**Retinyl palmitate**

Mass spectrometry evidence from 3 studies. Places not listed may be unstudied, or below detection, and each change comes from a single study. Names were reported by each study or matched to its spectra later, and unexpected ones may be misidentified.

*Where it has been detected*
liver (Mus musculus) [2 studies]
amniotic fluid (Homo sapiens) [1 study]

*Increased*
aged (112 weeks) vs young (8 weeks) [liver of male C57BL/6J mice]: 13-fold (n=5)